Title: Macrodomain Ter protein (matP) in Escherichia coli

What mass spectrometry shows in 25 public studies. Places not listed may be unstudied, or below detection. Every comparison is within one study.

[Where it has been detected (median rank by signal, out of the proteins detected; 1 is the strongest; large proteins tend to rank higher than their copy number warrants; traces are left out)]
cultured cells; #1200 of 2100 (19 studies, middle half 1000 to 1400)
cultured cells (Escherichia coli with Escherichia phage hildybeyeler); #1300 of 2400 (1 study)
cultured cells (Escherichia coli with Escherichia virus T7); #1600 of 2700 (1 study)
biofilm; #1500 of 2400 (1 study)

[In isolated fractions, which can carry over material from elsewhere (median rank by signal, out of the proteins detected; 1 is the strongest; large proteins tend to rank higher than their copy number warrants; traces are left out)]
cultured cells, 50S ribosomal subunits; #130 of 560 (1 study)
cultured cells, soluble high molecular weight fraction; #520 of 1800 (1 study)

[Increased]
editing-deficient IleRS vs wild-type IleRS, both with clpB deletion and valine added [Escherichia coli K-12 cells]: 1.5-fold (n=4)
valine added vs no addition, editing-deficient IleRS with clpB deletion [Escherichia coli K-12 cells]: 1.5-fold (n=4)
norvaline added vs no addition, editing-deficient IleRS with clpB deletion [Escherichia coli K-12 cells]: 1.6-fold (n=4)
norvaline added vs no addition, editing-deficient IleRS [Escherichia coli K-12 cells]: 1.5-fold (n=4)

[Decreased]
5x rnpA49 amplification vs rnpA49 parent, both at 40 C [Escherichia coli K-12 MG1655 cultures]: 2.5-fold (n=2)

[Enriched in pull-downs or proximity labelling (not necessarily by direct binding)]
DXPS pull-down vs blank control [pull-downs from Escherichia coli MG1655 lysate with His-tag immobilized DXPS]: 2.2-fold (n=3, technical repeats)